# mrp-3 Uncharacterized protein, Caenorhabditis elegans

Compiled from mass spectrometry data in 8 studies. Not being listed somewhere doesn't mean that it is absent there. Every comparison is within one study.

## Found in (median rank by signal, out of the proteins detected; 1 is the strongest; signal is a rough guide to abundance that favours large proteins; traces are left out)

intestine; #1100 of 1800 (1 study)
dauer larva; #1900 of 3100 (1 study)
young adult; #2700 of 5200 (2 studies, 2200 to 3100)
whole animal; #3700 of 6000 (1 study)

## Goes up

whole adult C. elegans worms; day 15 vs day 1 of adulthood, wild type: 1.9× (n=4)
whole adult Caenorhabditis elegans worms fed E. coli HT115; adult day 12 vs adult day 2, both control RNAi: 1.7× (n=5)

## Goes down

intestine dissected from single adult Caenorhabditis elegans; glo-1(zu391) mutant vs wild type: quantified only in wild type (n=6)

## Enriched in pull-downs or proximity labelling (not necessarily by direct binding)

streptavidin pull-downs of biotinylated proteins from whole L4/young adult Caenorhabditis elegans MP3 strain; SUTU-7::TurboID pull-down in maco-1 mutant vs SEC-61.B TurboID control: 2.6× (n=3)

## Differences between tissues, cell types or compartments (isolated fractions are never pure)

Caenorhabditis elegans; gonad vs intestine, tissue pooled from five worms: quantified only in intestine, 5 worms (n=4)